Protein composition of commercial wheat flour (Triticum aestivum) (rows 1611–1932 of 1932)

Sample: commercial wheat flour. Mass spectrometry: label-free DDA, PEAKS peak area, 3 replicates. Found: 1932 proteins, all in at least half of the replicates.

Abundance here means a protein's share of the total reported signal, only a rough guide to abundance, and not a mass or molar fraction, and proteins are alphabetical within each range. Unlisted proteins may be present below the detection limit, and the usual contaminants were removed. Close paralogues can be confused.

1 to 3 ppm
Gene	Description
A0A3B5XXG0	EF-hand domain-containing protein
A0A3B5Y2H4	1-(5-phosphoribosyl)-5-[(5-phosphoribosylamino)methylideneamino] imidazole-4-carboxamide isomerase chloroplastic
A0A3B5Y4A1	Cyclic phosphodiesterase
A0A3B5Z296	Barwin domain-containing protein
A0A3B6B623	D-3-phosphoglycerate dehydrogenase
A0A3B6IRU7	non-specific serine/threonine protein kinase
A0A3B6MNV2	Peptidase M1 leukotriene A4 hydrolase/aminopeptidase C-terminal domain-containing protein
A0A3B6PK70	ATP synthase protein MI25
A0A3B6TXK1	Phosphoglycerate kinase
A0A3B6TY76	Chymotrypsin inhibitor-2
ATG8e	Autophagy-related protein
CaM4-2D	Calmodulin
CAMPLR22A2D_LOCUS2195	Uncharacterized protein
CAMPLR22A2D_LOCUS2473	FAD dependent oxidoreductase domain-containing protein
CAMPLR22A2D_LOCUS2818	DUF7733 domain-containing protein
CAMPLR22A2D_LOCUS3249	Uncharacterized protein
CAMPLR22A2D_LOCUS3409	peptide-methionine (S)-S-oxide reductase
CAMPLR22A2D_LOCUS3417	MI domain-containing protein
CAMPLR22A2D_LOCUS5422	UBX domain-containing protein
CAMPLR22A2D_LOCUS5867	Uncharacterized protein
CFC21_006791	Arf-GAP domain-containing protein
CFC21_008253	Uncharacterized protein
CFC21_008570	J domain-containing protein
CFC21_010663	Cullin family profile domain-containing protein
CFC21_011411	Fe2OG dioxygenase domain-containing protein
CFC21_012980	acylaminoacyl-peptidase
CFC21_013579	Sulfhydryl oxidase
CFC21_014733	Eukaryotic translation initiation factor 3 subunit M
CFC21_016424	MI domain-containing protein
CFC21_016623	Uncharacterized protein
CFC21_016713	Uncharacterized protein
CFC21_016883	Carboxypeptidase
CFC21_017077	J domain-containing protein
CFC21_018072	Short-chain dehydrogenase/reductase
CFC21_019042	Signal recognition particle 14 kDa protein
CFC21_019505	NADPH--cytochrome P450 reductase
CFC21_019876	Ubiquitin-conjugating enzyme
CFC21_019962	UBX domain-containing protein
CFC21_020220	Peroxidase
CFC21_021018	Eukaryotic translation initiation factor 3 subunit M
CFC21_022005	Nucleolar protein 56
CFC21_022499	Strictosidine synthase conserved region domain-containing protein
CFC21_022875	Protein kinase domain-containing protein
CFC21_023788	GrpE protein homolog
CFC21_026400	UBX domain-containing protein
CFC21_026679	4-coumarate--CoA ligase
CFC21_029457	Endoplasmic reticulum transmembrane protein
CFC21_029590	D-lactate dehydrogenase (cytochrome)
CFC21_029819	J domain-containing protein
CFC21_033002	Peroxidase
CFC21_033600	Major facilitator superfamily (MFS) profile domain-containing protein
CFC21_033745	PB1 domain-containing protein
CFC21_033896	threonine--tRNA ligase
CFC21_034611	Peptide-N4-(N-acetyl-beta-glucosaminyl)asparagine amidase A
CFC21_035010	Dynein light chain
CFC21_035020	histidinol-phosphatase
CFC21_035171	COP9 signalosome complex subunit 2
CFC21_035250	RNA helicase
CFC21_035525	ARC6 IMS domain-containing protein
CFC21_035642	Long-chain-fatty-acid--CoA ligase
CFC21_036183	Inositol oxygenase
CFC21_036307	Uncharacterized protein
CFC21_036504	DUF538 domain-containing protein
CFC21_036866	AAA+ ATPase domain-containing protein
CFC21_038937	Sucrose-phosphate synthase
CFC21_039330	Major facilitator superfamily (MFS) profile domain-containing protein
CFC21_040353	Ubiquitin carboxyl-terminal hydrolase
CFC21_040705	3-methyl-2-oxobutanoate hydroxymethyltransferase
CFC21_041108	Glucosidase 2 subunit beta
CFC21_041461	Uncharacterized protein
CFC21_041483	Uncharacterized protein
CFC21_043250	Fe2OG dioxygenase domain-containing protein
CFC21_045111	Pectin acetylesterase
CFC21_046392	Ubiquitin carboxyl-terminal hydrolase
CFC21_046883	Purple acid phosphatase
CFC21_047235	Peptidase M20 dimerisation domain-containing protein
CFC21_047478	Uncharacterized protein
CFC21_047486	Uncharacterized protein
CFC21_048131	Nucleobase-ascorbate transporter 2
CFC21_048479	Uncharacterized protein
CFC21_049442	Uncharacterized protein
CFC21_051060	Purple acid phosphatase
CFC21_051127	FAD-binding domain-containing protein
CFC21_051185	NADH dehydrogenase [ubiquinone] 1 alpha subcomplex subunit 13
CFC21_051456	superoxide dismutase
CFC21_051725	phosphopyruvate hydratase
CFC21_051847	Uncharacterized protein
CFC21_051917	E1 ubiquitin-activating enzyme
CFC21_051925	Gamma-interferon-inducible lysosomal thiol reductase
CFC21_051940	Malonyl-CoA:ACP transacylase (MAT) domain-containing protein
CFC21_052033	NADH dehydrogenase [ubiquinone] 1 alpha subcomplex subunit 5 mitochondrial
CFC21_052608	E1 ubiquitin-activating enzyme
CFC21_052629	Protein transport protein Sec61 subunit beta
CFC21_053055	Uncharacterized protein
CFC21_053139	Serpin domain-containing protein
CFC21_053242	Serine hydroxymethyltransferase
CFC21_053699	U2A'/phosphoprotein 32 family A C-terminal domain-containing protein
CFC21_054083	NAD-dependent epimerase/dehydratase domain-containing protein
CFC21_054190	Protein kinase domain-containing protein
CFC21_054824	methylcrotonoyl-CoA carboxylase
CFC21_054846	GRAM domain-containing protein
CFC21_055743	Monocopper oxidase-like protein SKU5
CFC21_056141	U2A'/phosphoprotein 32 family A C-terminal domain-containing protein
CFC21_057884	Malonyl-CoA:ACP transacylase (MAT) domain-containing protein
CFC21_058024	RRM domain-containing protein
CFC21_058932	Pseudouridine-5'-phosphate glycosidase
CFC21_059216	Expansin-like EG45 domain-containing protein
CFC21_059469	Subtilisin-like protease
CFC21_060198	Target of rapamycin complex subunit LST8
CFC21_061527	Anaphase-promoting complex subunit 4-like WD40 domain-containing protein
CFC21_061907	COBRA-like protein 7
CFC21_063055	GRAM domain-containing protein
CFC21_063262	Expansin-like EG45 domain-containing protein
CFC21_063263	Expansin-like EG45 domain-containing protein
CFC21_063264	Expansin-like EG45 domain-containing protein
CFC21_063676	SRP54-type proteins GTP-binding domain-containing protein
CFC21_063958	Cysteine synthase
CFC21_064119	SEC1 family transport protein SLY1
CFC21_064977	3'(2') 5'-bisphosphate nucleotidase
CFC21_065210	Beta-galactosidase
CFC21_065493	PABS domain-containing protein
CFC21_065789	Annexin
CFC21_065885	cinnamyl-alcohol dehydrogenase
CFC21_066578	CN hydrolase domain-containing protein
CFC21_066774	Glutathione transferase
CFC21_066955	GH18 domain-containing protein
CFC21_067114	PCI domain-containing protein
CFC21_067763	TIP41-like protein
CFC21_067771	DM2 domain-containing protein
CFC21_068380	Polygalacturonase
CFC21_068518	Glucose-1-phosphate adenylyltransferase
CFC21_068745	Glycosyl transferase family 3 domain-containing protein
CFC21_068805	Expansin-like EG45 domain-containing protein
CFC21_068806	Expansin-like EG45 domain-containing protein
CFC21_070065	Alpha/beta hydrolase fold-3 domain-containing protein
CFC21_070603	ubiquitinyl hydrolase 1
CFC21_070660	Phosphatidylinositol-3 4 5-trisphosphate 3-phosphatase
CFC21_070732	3'(2') 5'-bisphosphate nucleotidase
CFC21_071027	Uncharacterized protein
CFC21_071452	succinate dehydrogenase
CFC21_072410	ACT domain-containing protein ACR
CFC21_072871	Purple acid phosphatase
CFC21_073634	TIP41-like protein
CFC21_073935	Glutamate dehydrogenase
CFC21_074738	Electron transfer flavoprotein subunit alpha
CFC21_075050	U2A'/phosphoprotein 32 family A C-terminal domain-containing protein
CFC21_076573	Histidine kinase/HSP90-like ATPase domain-containing protein
CFC21_076717	3'(2') 5'-bisphosphate nucleotidase
CFC21_076934	Beta-galactosidase
CFC21_076950	Homoserine dehydrogenase
CFC21_076951	ADP-ribosylation factor
CFC21_077954	Alpha/beta hydrolase fold-3 domain-containing protein
CFC21_079259	MOSC domain-containing protein
CFC21_079611	DM2 domain-containing protein
CFC21_079847	Bifunctional inhibitor/plant lipid transfer protein/seed storage helical domain-containing protein
CFC21_080084	DUF1618 domain-containing protein
CFC21_081339	FG-GAP repeat-containing protein
CFC21_081403	Uncharacterized protein
CFC21_081673	Suppressor of forked domain-containing protein
CFC21_082695	Uncharacterized protein
CFC21_083146	cinnamyl-alcohol dehydrogenase
CFC21_083237	SHSP domain-containing protein
CFC21_083607	ACT domain-containing protein
CFC21_084067	VHS domain-containing protein
CFC21_084306	H/ACA ribonucleoprotein complex subunit 2
CFC21_084342	Uncharacterized protein
CFC21_084743	HVA22-like protein
CFC21_086186	Fe2OG dioxygenase domain-containing protein
CFC21_086224	RRM domain-containing protein
CFC21_087562	4-hydroxyphenylpyruvate dioxygenase
CFC21_087605	Uncharacterized protein
CFC21_087940	ADP ATP carrier protein
CFC21_088451	Glycolipid transfer protein domain-containing protein
CFC21_088973	Protein FAM136A
CFC21_090086	Translation initiation factor eIF2B subunit epsilon
CFC21_090305	Histone H2A
CFC21_091216	acylaminoacyl-peptidase
CFC21_091326	Uncharacterized protein
CFC21_091779	Leucine-rich repeat-containing N-terminal plant-type domain-containing protein
CFC21_093524	RRM domain-containing protein
CFC21_093634	Fibronectin type III-like domain-containing protein
CFC21_093684	Anion-transporting ATPase-like domain-containing protein
CFC21_093704	AD domain-containing protein
CFC21_094196	D-lactate dehydrogenase (cytochrome)
CFC21_095298	Glutathione S-transferase
CFC21_096688	LysM domain-containing protein
CFC21_096821	C2 domain-containing protein
CFC21_096943	Signal recognition particle receptor subunit beta
CFC21_097303	CDK5RAP3-like protein
CFC21_097863	Uncharacterized protein
CFC21_098007	Transmembrane 9 superfamily member
CFC21_098385	Translation initiation factor eIF2B subunit gamma
CFC21_098527	Uncharacterized protein
CFC21_099280	UTP-monosaccharide-1-phosphate uridylyltransferase
CFC21_099334	protein-serine/threonine phosphatase
CFC21_099972	Peptidase M20 dimerisation domain-containing protein
CFC21_100314	isoleucine--tRNA ligase
CFC21_100688	Glycosyl hydrolase family 13 catalytic domain-containing protein
CFC21_102330	Uncharacterized protein
CFC21_102667	STI1/HOP DP domain-containing protein
CFC21_102695	DUF7725 domain-containing protein
CFC21_103564	SMP domain-containing protein
CFC21_103820	Inositol oxygenase
CFC21_104455	C2H2-type domain-containing protein
CFC21_104987	Thioredoxin domain-containing protein
CFC21_105877	RRM domain-containing protein
CFC21_109132	RRM domain-containing protein
CFC21_110171	Peroxidase
CFC21_111867	Glycosyl hydrolase family 13 catalytic domain-containing protein
eIF4E	Eukaryotic translation initiation factor 4E-1
hsp26.6	Chloroplast small heat shock protein
LOC123042186	40S ribosomal protein S7
LOC123044044	Dipeptidylpeptidase IV N-terminal domain-containing protein
LOC123044734	Inosine triphosphate pyrophosphatase
LOC123044742	acetyl-CoA C-acyltransferase
LOC123044758	Zeta-carotene desaturase
LOC123045523	EF-hand domain-containing protein
LOC123047214	Thioredoxin domain-containing protein
LOC123053877	Nitronate monooxygenase domain-containing protein
LOC123053899	Glycoside hydrolase family 31 N-terminal domain-containing protein
LOC123056065	Uncharacterized protein
LOC123057002	C2 domain-containing protein
LOC123062066	Poly [ADP-ribose] polymerase
LOC123068170	GB1/RHD3-type G domain-containing protein
LOC123071094	UDP-glucose 4-epimerase
LOC123085122	Trehalose 6-phosphate phosphatase
LOC123087065	TOG domain-containing protein
LOC123087670	RNA-binding protein Luc7-like 2
LOC123091268	Protein TPLATE
LOC123091671	EF-hand domain-containing protein
LOC123104274	Enoyl reductase (ER) domain-containing protein
LOC123105597	Peptidyl-prolyl cis-trans isomerase
LOC123121962	Proton pump-interactor 1
LOC123127443	phosphoenolpyruvate carboxylase
LOC123127939	Uncharacterized protein
LOC123128159	Heat shock 70 kDa protein 17
LOC123128566	YbaK/aminoacyl-tRNA synthetase-associated domain-containing protein
LOC123146327	Eukaryotic translation initiation factor 3 subunit D
LOC123149330	Acetyltransferase component of pyruvate dehydrogenase complex
LOC123150809	NmrA-like domain-containing protein
LOC123156997	Leucine-rich repeat-containing N-terminal plant-type domain-containing protein
LOC123159904	indole-3-glycerol-phosphate synthase
LOC123160810	Ketose-bisphosphate aldolase class-II family protein
LOC123168634	Thioredoxin domain-containing protein
LOC123179925	Uncharacterized protein
LOC123182757	Pre-mRNA cleavage factor Im 25 kDa subunit
LOC123189581	Malate synthase
LOC542804	Uncharacterized protein
OAT-5DL	Ornithine aminotransferase
P02876	Agglutinin isolectin 2
SAMS	S-adenosylmethionine synthase
TaSAG1	Aminotransferase
TRAES_3BF063600170CFD_c1	WD repeat domain phosphoinositide-interacting protein 3

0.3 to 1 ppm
Gene	Protein name
A0A3B5Y1I8	Coatomer subunit delta
A0A3B6ILB5	Amidase domain-containing protein
A0A3B6JKP5	Importin N-terminal domain-containing protein
A0A3B6QLN8	AAA+ ATPase domain-containing protein
CAMPLR22A2D_LOCUS5724	Peroxidase
CFC21_007657	peptidylprolyl isomerase
CFC21_009301	AAA+ ATPase domain-containing protein
CFC21_015446	Acyl-CoA dehydrogenase family member 11
CFC21_015838	leucine--tRNA ligase
CFC21_018254	RRM domain-containing protein
CFC21_018590	UBC core domain-containing protein
CFC21_040235	SHSP domain-containing protein
CFC21_041243	RNA helicase
CFC21_042517	3-hydroxybutyryl-CoA dehydrogenase
CFC21_044234	Glucan endo-1 3-beta-D-glucosidase
CFC21_046293	SHSP domain-containing protein
CFC21_047160	RNA helicase
CFC21_048379	protein-disulfide reductase
CFC21_049627	cinnamyl-alcohol dehydrogenase
CFC21_051523	Senescence domain-containing protein
CFC21_052037	Adenylosuccinate lyase
CFC21_052254	SAP domain-containing protein
CFC21_055838	J domain-containing protein
CFC21_055846	Single-stranded DNA binding protein Ssb-like OB fold domain-containing protein
CFC21_056341	TOG domain-containing protein
CFC21_057668	Uncharacterized protein
CFC21_061726	Uncharacterized protein
CFC21_061740	Protein kinase domain-containing protein
CFC21_062165	SHSP domain-containing protein
CFC21_063093	Chaperonin CPN60-2 mitochondrial
CFC21_064832	Exocyst complex component Sec10
CFC21_068082	aldehyde oxidase
CFC21_068632	TOG domain-containing protein
CFC21_073560	H15 domain-containing protein
CFC21_074100	Histone H2A
CFC21_079924	aldehyde oxidase
CFC21_083741	Tudor domain-containing protein
CFC21_084927	Trehalose 6-phosphate phosphatase
CFC21_087481	Survival protein SurE-like phosphatase/nucleotidase domain-containing protein
CFC21_087954	SAP domain-containing protein
CFC21_089388	AAA+ ATPase domain-containing protein
CFC21_092813	Tudor domain-containing protein
CFC21_094977	Single-stranded DNA binding protein Ssb-like OB fold domain-containing protein
CFC21_096990	RNA helicase
CFC21_097067	Signal recognition particle 9 kDa protein
CFC21_099028	NAD-dependent epimerase/dehydratase domain-containing protein
CFC21_099951	Folylpolyglutamate synthase
CFC21_101586	Fe2OG dioxygenase domain-containing protein
CFC21_106338	Single-stranded DNA binding protein Ssb-like OB fold domain-containing protein
CFC21_108834	Uncharacterized protein
LOC100037637	Glucose-1-phosphate adenylyltransferase
LOC123046568	RING-type E3 ubiquitin transferase
LOC123050134	60S ribosomal export protein NMD3
LOC123051574	Acyl-CoA dehydrogenase family member 11
LOC123062197	Ubiquitin carboxyl-terminal hydrolase
LOC123062291	protein-disulfide reductase
LOC123085724	Endoplasmic reticulum vesicle transporter C-terminal domain-containing protein
LOC123097618	Endoplasmic reticulum vesicle transporter C-terminal domain-containing protein
LOC123097973	anthranilate synthase
LOC123120564	Tonoplast intrinsic protein
LOC123150810	TGW-7A
LOC123151521	C2H2-type domain-containing protein
LOC123165403	Protein kinase domain-containing protein
LOC123168999	C2H2-type domain-containing protein
NHO1-2A	glycerol kinase

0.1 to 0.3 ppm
Gene name	Protein name
CFC21_020507	sterol 3beta-glucosyltransferase
CFC21_021261	HECT-type E3 ubiquitin transferase
CFC21_082990	Fumarylacetoacetase
LOC123187208	HECT-type E3 ubiquitin transferase